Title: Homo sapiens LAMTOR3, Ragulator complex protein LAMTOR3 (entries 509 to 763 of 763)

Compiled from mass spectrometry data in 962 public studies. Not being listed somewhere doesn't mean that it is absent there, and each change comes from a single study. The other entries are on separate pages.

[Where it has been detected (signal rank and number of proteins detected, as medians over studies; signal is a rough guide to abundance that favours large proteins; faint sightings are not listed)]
  DKFZ-BT66 cells: #3100 of 5700 (1 study)
  NLF cells: #2500 of 3600 (1 study)
  pericytes (Homo sapiens with Human immunodeficiency virus 1 with Severe acute respiratory syndrome coronavirus 2): #3300 of 6500 (1 study)
  cardiac organoids: #3000 of 5200 (2 studies, 2300 to 3700)
  ES-2 cells: #2900 of 4800 (1 study)
  Ishikawa cells: #3000 of 5400 (2 studies, 2400 to 3700)
  BT-20 cells: #3200 of 6000 (2 studies, 1600 to 4800)
  exocrine pancreas parenchyma: #3200 of 5900 (1 study)
  CD4+CCR6+ T cells: #3000 of 5000 (1 study)
  Caco-2 cells (Homo sapiens with Severe acute respiratory syndrome coronavirus 2): #3000 of 5100 (4 studies, 1700 to 3800)
  pericytes (Homo sapiens with Severe acute respiratory syndrome coronavirus 2): #3400 of 6500 (1 study)
  1321N1 cells: #4400 of 11000 (1 study)
  NBL-S cells: #2600 of 3900 (1 study)
  HLE-B3 cells: #2900 of 4600 (1 study)
  brainstem: #2700 of 4000 (1 study)
  GP2d cells: #3400 of 6200 (1 study)
  colorectal cancer organoids: #3400 of 6300 (2 studies, 3000 to 3800)
  SK-MEL-2 cells: #3500 of 6600 (1 study)
  U937 cells: #3000 of 4900 (3 studies, 2800 to 3000)
  melanoma: #3700 of 7300 (3 studies, 1900 to 4600)
  OECM-1 cells: #3500 of 6700 (1 study)
  Calu-3 cells: #3700 of 7400 (2 studies, 3500 to 4000)
  CD8+ CAR-T cells: #3500 of 6400 (1 study)
  low-grade serous ovarian carcinoma cell lines: #3200 of 5500 (1 study)
  osteosarcoma cells: #3700 of 7100 (1 study)
  AC16 cells (Homo sapiens with Severe acute respiratory syndrome coronavirus 2): #2900 of 4400 (1 study)
  sperm: #2800 of 4000 (3 studies, 900 to 4300)
  hTERT RPE-1 cells: #3900 of 7800 (2 studies, 3300 to 4500)
  RH36 cells: #2900 of 4300 (1 study)
  UM-UC-3 cells: #3200 of 5200 (1 study)
  THP-1 macrophages (Homo sapiens with Vaccinia virus): #3900 of 7200 (1 study)
  Calu-3 cells (Homo sapiens with Severe acute respiratory syndrome coronavirus 2): #3900 of 7500 (2 studies, 3800 to 4100)
  transplanted colon organoids: #3100 of 4700 (1 study)
  H1299 cells: #4000 of 7300 (3 studies, 2500 to 4400)
  iPSC-derived astrocytes (Homo sapiens with JC polyomavirus): #4100 of 7600 (1 study)
  A549-ACE2 cells: #3500 of 5700 (3 studies, 2000 to 3700)
  retinal pigment epithelium: #4000 of 7100 (1 study)
  A549-ACE2 cells (Homo sapiens with Severe acute respiratory syndrome coronavirus 2): #3600 of 5700 (3 studies, 1800 to 3800)
  Hs 578T cells: #3600 of 5800 (1 study)
  patient-derived tumoroids: #3900 of 6600 (1 study)
  GSC456 glioblastoma stem cells: #4000 of 7000 (1 study)
  SKOV3-IP1 cells: #3800 of 6300 (1 study)
  kidney tubules: #3400 of 5000 (1 study)
  BJ-5ta cells: #3900 of 6400 (1 study)
  brain organoids (Homo sapiens with Oropouche virus): #3600 of 5200 (1 study)
  KG-1 cells: #3800 of 6000 (1 study)
  A673 cells: #3900 of 6300 (1 study)
  ovarian clear cell carcinoma cells: #3900 of 6100 (1 study)
  NCI-H1568 cells: #4200 of 7200 (1 study)
  MRC-5 cells: #3900 of 5900 (1 study)
  kidney tubulointerstitium: #4200 of 6800 (1 study)
  KM12L4a cells: #3900 of 5600 (1 study)
  T-ALL cells: #4500 of 7500 (1 study)
  Merkel cell carcinoma xenograft tumor (Homo sapiens with Mus musculus): #5400 of 11000 (1 study)
  MRC-5 cells (Homo sapiens with Simian adenovirus Y25 with Severe acute respiratory syndrome coronavirus 2): #4000 of 5900 (1 study)
  iPSC-derived neural cells: #4800 of 8300 (1 study)
  TEX cells: #4300 of 6800 (1 study)
  HPAC cells: #4100 of 6100 (1 study)
  1BR3-hTERT cells: #4600 of 7400 (1 study)
  metastatic pancreatic ductal adenocarcinoma tumor: #4500 of 7000 (1 study)
  HFFF-TERT fibroblasts: #4500 of 6900 (2 studies, 3900 to 5100)
  pancreatic cancer cells: #4300 of 6300 (3 studies, 1100 to 5200)
  fibroblasts (Homo sapiens with Human betaherpesvirus 5): #4500 of 6900 (1 study)
  HFFF2 cells: #4600 of 6700 (1 study)
  A549-hACE2 cells: #4600 of 6700 (1 study)
  HFFF-TERT fibroblasts (Homo sapiens with Human betaherpesvirus 5): #4900 of 7800 (1 study)
  HFFF-TERT fibroblasts (Homo sapiens with Vaccinia virus): #4700 of 6900 (2 studies, 4000 to 5400)
  iPSC-derived neuronal cells: #5000 of 7600 (1 study)
  mammary xenograft tumor (Homo sapiens with Mus musculus): #5200 of 8300 (1 study)
  LM2 cells: #4900 of 7100 (1 study)
  MCF7 and T47D cells: #5000 of 7400 (1 study)
  NALM-6 cells: #5300 of 8100 (1 study)
  embryoid bodies: #5000 of 7200 (1 study)
  SNU-C5 cells (Homo sapiens with Escherichia coli): #5700 of 9100 (1 study)
  SNU-C5 cells: #5300 of 8000 (1 study)
  MEL202 R625G-DEG cells: #5500 of 7900 (1 study)
  D283 Med cells: #6100 of 9600 (1 study)
  prefrontal cortex: #5800 of 8500 (1 study)

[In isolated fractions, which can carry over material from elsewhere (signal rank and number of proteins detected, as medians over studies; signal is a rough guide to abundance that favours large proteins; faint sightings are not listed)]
  NB-EBC1 cells, plasma membrane: #31 of 5000 (1 study)
  SK-N-AS cells, plasma membrane: #48 of 4400 (1 study)
  SK-N-BE(2)-C cells, plasma membrane: #78 of 4900 (1 study)
  NLF cells, plasma membrane: #82 of 4300 (1 study)
  NBL-S cells, plasma membrane: #100 of 4800 (1 study)
  SH-SY5Y cells, plasma membrane: #130 of 4600 (1 study)
  HEK293T cells, lysosomes: #110 of 2700 (1 study)
  NGP cells, plasma membrane: #190 of 5500 (1 study)
  IMR-5 cells, plasma membrane: #180 of 4500 (1 study)
  K562 cells, lysosomes: #160 of 3700 (1 study)
  Kelly cells, plasma membrane: #160 of 3400 (1 study)
  neuroblastoma xenograft, plasma membrane: #290 of 4300 (1 study)
  A549 cells, late endosomes (Homo sapiens with Influenza A virus): #420 of 7200 (1 study)
  foreskin fibroblasts, nucleus: #330 of 4500 (1 study)
  P493-6 cells, membranes: #340 of 2700 (1 study)
  K562 cells, lysosomal insoluble fraction: #410 of 3600 (1 study)
  N/TERT keratinocytes, cell surface: #400 of 2800 (1 study)
  U2OS cells, mitochondrial membranes: #460 of 3600 (1 study)
  K562 cells, mitochondria insoluble fraction: #440 of 2700 (1 study)
  lung adenocarcinoma cell lines, membranes: #430 of 2200 (1 study)
  engineered vascular tissue, ECM-enriched extract (guanidine): #840 of 7800 (1 study)
  HEK293F cells, microsomes: #610 of 3500 (1 study)
  IMR-90 cells, lysosomes: #380 of 1300 (1 study)
  SHEP21N cells, membranes: #600 of 3200 (1 study)
  retinal pigment epithelium, mitochondria-enriched fraction: #690 of 4100 (1 study)
  engineered vascular tissue, soluble extract: #980 of 8100 (1 study)
  NCCIT cells, membranes: #670 of 3400 (1 study)
  HAP1 cells, mitochondria: #620 of 2700 (1 study)
  ARPE-19 cells, late endosomes: #590 of 2400 (1 study)
  HEK293 cells, mitochondria: #1100 of 6900 (3 studies, 570 to 1100)
  HCT116 cells, membranes: #830 of 3800 (1 study)
  ascites, extracellular vesicles: #750 of 2900 (1 study)
  HEK293T cells, mitochondria: #760 of 2800 (2 studies, 690 to 840)
  KG-1a cells, SMA-resistant membranes: #750 of 2700 (1 study)
  HEK293 cells, Sarkosyl-soluble fraction: #900 of 3300 (1 study)
  A549 cells, early endosomes (Homo sapiens with Influenza A virus): #1400 of 7400 (1 study)
  IMR-90 cells, soluble fraction: #1300 of 7100 (1 study)
  brain white matter, myelin: #1100 of 4600 (1 study)
  HEK293 cells, nucleoplasm: #1100 of 4000 (1 study)
  vascular smooth muscle cells, extracellular vesicles: #1100 of 3900 (1 study)
  foreskin fibroblasts, cytoplasm: #1400 of 5900 (1 study)
  MDA-MB-231 cells, nucleus: #1300 of 4600 (1 study)
  iPSC-derived cardiac fibroblast matrix, decellularized extracellular matrix: #1500 of 5700 (1 study)
  spinal cord, synaptoneurosomes: #1500 of 5500 (1 study)

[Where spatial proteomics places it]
  lysosome: U2OS cells, liver, HEK293 cells, iNeurons, A549 cells
  Golgi apparatus, including endosome and lysosome: HCC827 cells, MCF7 cells, NCI-H322 cells, U251 cells

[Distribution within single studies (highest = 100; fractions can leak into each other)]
  hCMEC/D3 cells plasma membrane 100, hCMEC/D3 cells crude membranes 70, HBMEC/ciB cells plasma membrane 44, HBMEC/ciB cells crude membranes 37
  foreskin fibroblasts 100, embryoid bodies 42, induced pluripotent stem cells 35
  MM1 cells 100, Mono-Mac-6 cells 63, SKM-1 cells 61, EOL-1 cells 60, down to KG-1 cells 22
  COG-LL-355h cells 100, TALL-104 cells 90, COG-LL-394h cells 89, Kasumi-10 cells 86, down to SUP-B15 cells 48
  TT cells 100, COR-L24 cells 37, SU.86.86 cells 9, KYSE-270 cells 3
  foreskin fibroblasts 100, 2102Ep cells 49, embryonic stem cells 32
  MCF7 cells 100, BLM cells 80, SK-MEL-2 cells 69, Jurkat cells 69, down to NCI-H2030 cells 30
  PLC/PRF/5 cells 100, SNU-182 cells 100, HepG2 cells 92, Huh-6 cells 88, down to PH5CH-LTm cells 15
  astrocytes 100, GIN8 cells 40, GIN31 cells 29, GIN28 cells 25
  GIN31 cells membranes 100, astrocytes membranes 98, GIN8 cells membranes 94, GIN28 cells membranes 45
  fractions of HEK293T cells: microsomes 100, REEP5-positive ER membrane vesicles 74, whole 46
  fractions of MDA-MB-231 cells: small extracellular vesicles 100, large extracellular vesicles 98, blebbisomes 43, motile vesicles 31

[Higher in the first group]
  vemurafenib (24 h) vs untreated [human A375 melanoma cells]: 1.7-fold (n=3)
  PR8 wild-type influenza A virus infection vs mock [human A549 cells]: 1.8-fold (n=6)
  PR8 virus with NS1 F103/M106 infection vs mock [human A549 cells]: 2.3-fold (n=6)
  NS1 G184R vs NS1 G184 virus (F103/M106 background) [human A549 cells]: 1.6-fold (n=6)
  bleomycin (60 ug/mL, 72 h) vs DMSO control [human A549 lung adenocarcinoma cells]: 1.5-fold (n=5)
  hESC-macrophage engraftment vs no macrophages, day 3 [engineered cardiac microtissues from human embryonic stem cell-derived cardiomyocytes and fibroblasts]: 1.8-fold (n=7)
  1% O2 vs 20% O2 for 7 days [primary human coronary artery endothelial cells cultured for 7 days]: 1.9-fold (n=5)
  Torin plus ATR inhibitor vs Torin alone [cultured human cells (FamC set)]: 1.3-fold (n=4)
  conversion into adipocyte-like cells vs non-converted fibroblasts [normal human dermal fibroblasts cultured in vitro]: 2-fold (n=6)
  embryoid body differentiation vs undifferentiated stem cells [embryoid bodies differentiated from human HS980 embryonic stem cells vs human HS980 embryonic stem cells]: 1.8-fold (n=3)
  gefitinib-resistant HCC827/GR vs parental HCC827 [human HCC827 lung adenocarcinoma cells]: 1.9-fold (n=3)
  hypoxia (1% O2, 1 week) vs normoxia (21% O2) [human HEK293 wild-type cells]: 1.6-fold (n=3)
  TSPAN3 overexpression vs CD63 overexpression [extracellular vesicles from human HEK-293T cells]: 2.2-fold (n=3)
  MG132 vs DMSO in cysteine-free medium [human HEK293T cells]: 1.6-fold (n=4)
  Torin2 (24 h) vs DMSO [human HMC3 microglial cells]: 1.7-fold (n=3)
  LYN knockout vs wild type [secreted proteins in serum-free conditioned medium of human HS-5 bone marrow stromal cells]: quantified only in LYN KO (n=3)
  PHD2 and GSTP1 double knockout vs control [human HT29 colorectal cancer cells]: 1.7-fold (n=3)
  10 mM FAC vs untreated [human Huh7 hepatoma cells]: 2.1-fold (n=4)
  1 mM FAC with copper vs untreated [human Huh7 hepatoma cells]: 1.7-fold (n=4)
  replicative senescent vs proliferative [NP-40-insoluble fraction of human IMR90 lung fibroblasts]: 2.2-fold (n=4)
  replicative senescent vs proliferative, both ATP-supplemented [NP-40-insoluble fraction of human IMR90 lung fibroblasts]: 1.9-fold (n=4)
  replicative senescent vs proliferative [total lysate of human IMR90 lung fibroblasts]: 1.5-fold (n=4)
  Inflachromene (5 days) vs untreated [proliferative early-passage human IMR90 lung fibroblasts]: 1.8-fold (n=3)
  induced hepatocytes vs iPSCs, both control [induced hepatocytes differentiated from human iPSCs in culture vs human induced pluripotent stem cells]: 1.6-fold (n=5)
  Ngn2-induced neurons (18 days) vs hiPSCs [human hiPSC-derived Ngn2-induced neurons vs human hiPSCs]: 2.9-fold (n=2)
  day 4 vs day 0 of neuronal differentiation [H9 human embryonic stem cells differentiating into induced neurons by NGN2 induction]: 1.4-fold (n=2)
  day 6 vs day 0 of neuronal differentiation [H9 human embryonic stem cells differentiating into induced neurons by NGN2 induction]: 1.4-fold (n=2)
  day 8 vs day 0 of neuronal differentiation [H9 human embryonic stem cells differentiating into induced neurons by NGN2 induction]: 1.3-fold (n=2)
  day 10 vs day 0 of neuronal differentiation [H9 human embryonic stem cells differentiating into induced neurons by NGN2 induction]: 1.4-fold (n=2)
  day 17 of differentiation vs day 0 [human induced pluripotent stem cells differentiated into keratinocytes in culture]: 2.2-fold (n=5)
  day 7 of differentiation vs day 0 iPSCs [human Ff-I01 iPSCs differentiated into hepatocyte-like cells in 2D culture]: 2.3-fold (n=3)
  day 9 of differentiation vs day 0 iPSCs [human Ff-I01 iPSCs differentiated into hepatocyte-like cells in 2D culture]: 2.5-fold (n=3)
  day 11 of differentiation vs day 0 iPSCs [human Ff-I01 iPSCs differentiated into hepatocyte-like cells in 2D culture]: 2.3-fold (n=3)
  day 13 of differentiation vs day 0 iPSCs [human Ff-I01 iPSCs differentiated into hepatocyte-like cells in 2D culture]: 2.7-fold (n=3); this study has 2 more such comparisons
  PMA vs untreated, in SNORD127-inactivated cells [human K562 cells with SNORD127 gene inactivated]: 1.8-fold (n=3)
  PMA vs untreated, in SNORD98-inactivated cells [human K562 cells with SNORD98 gene inactivated]: 1.6-fold (n=4)
  PMA vs untreated, in SNORD91A-inactivated cells [human K562 cells with SNORD91A gene inactivated]: 2-fold (n=4)
  MYLIP knockdown vs non-targeting control [lysosomes isolated by Lyso-IP from human K562 CRISPRi cells (total lysosomal extract)]: 1.7-fold (n=3)
  chromophobe renal cell carcinoma tumour vs adjacent healthy kidney tissue [adjacent non-tumour kidney tissue from patients with chromophobe renal cell carcinoma]: 2.1-fold (n=10)
  differentiation day 3 (72 h) vs proliferating myoblasts (day -1) [immortalized human KM155C25 skeletal muscle satellite cells]: 1.4-fold (n=3)
  differentiation day 4 (96 h) vs proliferating myoblasts (day -1) [immortalized human KM155C25 skeletal muscle satellite cells]: 1.4-fold (n=3)
  10 nM R1881 vs ethanol vehicle [human LNCaP cells grown in charcoal-stripped serum medium]: 1.7-fold (n=3)
  TGF-β1 (10 days) vs untreated [human MCF10A cells]: 1.6-fold (n=2)
  palbociclib (7 days) vs DMSO, in serum-containing medium [human MDA-MB-231 breast cancer cells]: 1.8-fold (n=2)
  palbociclib (7 days) vs DMSO, serum-free medium for the last 24 h [human MDA-MB-231 breast cancer cells]: 1.9-fold (n=3)
  formalin-fixed paraffin-embedded vs fresh frozen preservation [WHO grade I meningioma tumour tissue from patients]: 2.1-fold (n=8)
  E14 (1 µM, 18 h) vs DMSO [human MM.1S multiple myeloma cells]: 1.5-fold (n=4)
  100 nM crenolanib vs DMSO control [extracellular vesicles secreted by human MOLM-14 acute myeloid leukemia cells]: 1.3-fold (n=3)
  day 10 vs day 1 of differentiation, with IGF1 [primary human myotubes differentiated in culture from skeletal muscle myoblasts in serum-free medium]: 1.5-fold (n=4)
  doxycycline-induced CDS2 knockout vs DMSO vehicle [human OMM2.5 uveal melanoma cells expressing Cas9 with a doxycycline-inducible CDS2 sgRNA]: 2.4-fold (n=3)
  PRLX-93936 (500 nM, 10 h) vs DMSO [human PANC-1 pancreatic cancer cells]: 1.5-fold (n=3)
  RMC-7977 (168 h) vs DMSO [human PANC-1 pancreatic cancer cells]: 2.3-fold (n=3)
  pancreatic ductal adenocarcinoma vs normal [formalin-fixed paraffin-embedded pancreas tissue from people]: 2-fold (n=9)
  day 18 vs day 0 of neuronal induction, 2D culture [human ReNcell neural stem cells differentiated into neurons]: 2.8-fold (n=2)
  formic acid vs water resuspension of the pellet [proteinase K-resistant amyloid-enriched pellet from human RT4 bladder cancer cells]: quantified only in Formic acid (n=3)
  differentiation for 10 days vs undifferentiated, wild type [human SH-SY5Y neuroblastoma cells]: 3.6-fold (n=3)
  early-onset Alzheimer's disease vs age-matched cognitively unimpaired younger controls [post-mortem middle temporal lobe grey matter from human donors]: 1.6-fold (n=11)
  PMA-differentiated M0 macrophages vs undifferentiated THP-1 monocytes [PMA-differentiated human THP-1 macrophages vs human THP-1 cells]: 3-fold (n=3)
  prostratin vs untreated [human U1 promonocytic cells latently infected with HIV-1]: 1.5-fold (n=3)
  temozolomide for 6 days vs untreated [human U251 glioblastoma cells under continuous temozolomide treatment]: 2.5-fold (n=5)
  temozolomide for 10 days vs untreated [human U251 glioblastoma cells under continuous temozolomide treatment]: 2.2-fold (n=5)
  temozolomide for 13 days vs untreated [human U251 glioblastoma cells under continuous temozolomide treatment]: 1.6-fold (n=5)
  Nutlin-3a (24 h) vs DMSO, in RFX7 knock-out cells [human U2OS osteosarcoma cells]: 1.8-fold (n=10)
  DON vs untreated [human U937 promonocytic cells]: 1.3-fold (n=3)
  TA shRNA knockdown vs no knockdown, both with doxycycline for 9 days [human WaGa Merkel cell carcinoma cells]: 1.5-fold (n=3)
  aging vs control [human WI-38 fibroblast cells]: 1.9-fold

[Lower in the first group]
  TGS1 knockdown vs control shRNA [human acute myeloid leukaemia cells]: 1.6-fold (n=3)
  prototypic OROV BeAn infection vs mock [brain organoids derived from human induced pluripotent stem cells]: 1.5-fold (n=3)
  triple-negative breast tumor vs matched adjacent non-tumor tissue [surgically resected breast tissue from patients with triple-negative breast cancer]: 1.8-fold (n=9)
  3D culture vs 2D culture [human C3A hepatocellular carcinoma cells]: 1.7-fold (n=3)
  ancestral SARS-CoV-2 (7 days) vs not infected [human Calu-3 lung adenocarcinoma cells]: 1.3-fold (n=3)
  alpha variant SARS-CoV-2 (7 days) vs not infected [human Calu-3 lung adenocarcinoma cells]: 1.6-fold (n=3)
  IFNγ vs untreated [human HAP1 wild-type cells]: 2.7-fold (n=3)
  CSC-enriched spheroids in serum-free 3D culture vs adherent parental cells in serum-containing medium [human HCT116 colorectal cancer cells]: quantified only in parental adherent (n=3)
  LYSET knockout vs wild type [lysosomes purified from human HEK293T cells]: 2-fold (n=3)
  HNF4A DNA-binding domain deletion vs wild type, at day 16 [immature hepatocytes (day 16 of differentiation) derived from human embryonic stem cells]: 1.7-fold (n=4)
  follistatin vs untreated [human embryonic stem cell-derived skeletal muscle myotubes (GENEA016 line) differentiated in culture]: 1.6-fold (n=3)
  25 µM mitragynine (24 h) vs DMSO vehicle [human HT-29 colorectal adenocarcinoma cells]: 2-fold (n=5)
  day 60 vs day 5 of maturation, cTnC D65A mutant [human iPSC-derived cardiomyocytes]: 8-fold (n=3)
  day 1 vs day 0 of doxycycline-induced NGN3 differentiation [human NGN3-inducible iPSC-derived neurons (NGN3m line) differentiated in culture]: 1.6-fold (n=3)
  ATP6V1E1 knockdown vs non-targeting control [lysosomes isolated by Lyso-IP from human K562 CRISPRi cells (total lysosomal extract)]: 2-fold (n=3)
  CL1-5 cell line vs CL1-0 cell line [membrane proteins from human lung adenocarcinoma cell lines]: 1.6-fold (n=3)
  radioresistant vs parental (radiosensitive) [human MDA-MB-231 triple-negative breast cancer cells]: 1.9-fold (n=3)
  hydroxychloroquine vs water control [human MIA PaCa-2 pancreatic cancer cells]: 2.2-fold (n=3)
  48 h after enzymatic dissociation vs undissociated monolayer [human induced pluripotent stem cell-derived retinal pigment epithelium monolayers]: 1.6-fold (n=3)
  500 nM decitabine vs untreated [human SKOV3-IP1 ovarian cancer cells]: 4-fold (n=3)

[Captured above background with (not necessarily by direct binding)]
  TMEM192-HA Lyso-IP of wild type cells vs cells without HA tag [anti-HA Lyso-IP from human ARPE19 cells]: 15-fold (n=4)
  HA lysosome IP vs FLAG control IP, both DMSO-treated [lysosome immunoprecipitates (LysoIP, HA-tagged) from patient-derived glioblastoma stem-like cells vs FLAG-tag control immunoprecipitates from patient-derived glioblastoma stem-like cells]: quantified only in HA DMSO (n=4)
  miniTurbo-NEDD4-1 proximity labeling vs miniTurbo alone [streptavidin pull-downs of biotinylated proteins from human T-REx Flp-In HEK293 cells expressing Flag-miniTurbo]: quantified only in NEDD4-1 bait (n=2)
  FLAG-ACAD11 pull-down vs empty vector control pull-down [anti-FLAG pull-downs from human HEK293 cells]: 2.8-fold (n=5)
  TurboID-TMEM192 vs cytosolic TurboID-NES, both after starvation and replenishment [streptavidin pull-downs of biotinylated proteins from human Flp-In T-REx 293 cells expressing TurboID fusions]: 26-fold (n=3)
  TMEM192-3xHA vs TMEM192-2xFLAG IP, in parental cells [lysosome immunoprecipitations from human 293T cells expressing tagged TMEM192]: 780-fold (n=4)
  TMEM192-3xHA vs TMEM192-2xFLAG IP, in TECPR2 mutant cells [lysosome immunoprecipitations from human 293T cells expressing tagged TMEM192]: 750-fold (n=4)
  lysosomal APEX2 (LAMP1) vs cytosolic APEX2 (NES) [streptavidin pull-downs of APEX2-biotinylated proteins from human HEK293T cells]: 45-fold (n=3)
  late endosome/lysosome APEX2 (LAMTOR1) vs cytosolic APEX2 (NES) [streptavidin pull-downs of APEX2-biotinylated proteins from human HEK293T cells]: 22-fold (n=3)
  HA-FBXO31(ΔF-box, D334N) pull-down vs no-bait control, untreated cells [anti-HA pull-downs from FBXO31-knockout human HEK293T cells expressing HA-FBXO31(ΔF-box, D334N) vs FBXO31-knockout human HEK293T cells without HA-tagged bait, anti-HA pull-downs]: quantified only in D334N IP (n=3)
  HA-PEAK3 pull-down vs empty vector pull-down, both with EGF for 5 min [anti-HA pull-downs from human MCF-10A cells]: quantified only in PEAK3 EGF (n=3)
  galectin-9 IP vs isotype IgG IP [anti-galectin-9 immunoprecipitates from human monocyte-derived dendritic cells vs anti-IgG isotype control immunoprecipitates from human monocyte-derived dendritic cells]: quantified only in Gal9 IP (n=3)
  3D spheres enriched for cancer stem cells vs adherent 2D culture [primary high-grade serous ovarian cancer cells derived from patient ascites and cultured ex vivo]: 1.9-fold (n=10)
  LAMTOR1-GFP pull-down vs GFP alone, in USP32 wild-type cells [GFP-Trap pull-downs from transfected human RPE-1 cells]: quantified only in USP32 WT (n=3)
  Cav-1 pull-down vs IgG isotype control pull-down [anti-Cav-1 pull-downs from human XG-21 myeloma cells vs anti-IgG isotype control pull-downs from human XG-21 myeloma cells]: 13-fold (n=5)

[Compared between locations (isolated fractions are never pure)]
  embryonal carcinoma cells vs foreskin fibroblasts [Homo sapiens]: 1.8-fold lower (n=3)
  late vs early endosomes, infected without amphotericin B [Homo sapiens A549 cells]: 4.8-fold higher (n=3)
  primary adipocytes vs stromal vascular fraction [Homo sapiens]: 2-fold higher (n=7)
  membrane/organelle fraction vs cytosol, resting cells [Homo sapiens CD4+ T cells]: 2.2-fold higher (n=3)
  embryonic stem cells vs foreskin fibroblasts [Homo sapiens]: 3-fold lower (n=3)
  fibroblasts vs iPSCs [Homo sapiens]: 2.7-fold higher (n=3)
  nuclear vs cytoplasmic fraction, mock-infected [Homo sapiens foreskin fibroblasts]: 6.5-fold higher (n=3)
  HBMEC/ciB vs hCMEC/D3 plasma membrane [Homo sapiens plasma membrane]: 2.3-fold lower (n=3)
  nuclear fraction vs cytoplasmic fraction [Homo sapiens HEK293F cells]: 1.6-fold lower (n=4)
  microsomes vs cell lysate [human HEK293T cells expressing cleavable epitope-tagged REEP5]: 2.1-fold higher (n=3)
  HepG2 cells vs PH5CH hepatocytes [Homo sapiens]: 1.7-fold higher (n=3)
  neurites vs somata, wild-type ZNF804A [Homo sapiens iPSC-derived cortical neurons]: 2-fold lower (n=5)
  MoVes vs small EVs [extracellular vesicles from human MDA-MB-231 breast cancer cells]: 3.1-fold lower (n=3)
  PC3 vs 22RV1 cells, both vehicle controls in full medium [Homo sapiens]: 2.2-fold lower (n=2)
  SCC-25 cells vs HSC-6 cells [Homo sapiens]: 2.3-fold higher (n=3)
  skull vs pelvis [Homo sapiens]: 1.6-fold lower (n=15)
  small extracellular vesicles vs cell lysate [human SW620 colorectal cancer cells]: quantified only in SW620 sEV (n=3)
  whole adipose tissue vs stromal vascular fraction [Homo sapiens]: 1.8-fold higher (n=7)